== PDIA4 Protein disulfide-isomerase in Oryctolagus cuniculus ==

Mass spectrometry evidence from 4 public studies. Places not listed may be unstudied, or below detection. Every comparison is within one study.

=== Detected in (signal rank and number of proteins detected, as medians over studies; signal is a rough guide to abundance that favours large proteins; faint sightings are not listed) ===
heart left ventricle [rank 190 of 4300 (1 study)]
liver [rank 160 of 800 (3 studies, 130 to 380)]
liver (Oryctolagus cuniculus with Rabbit haemorrhagic disease virus) [rank 390 of 1200 (1 study)]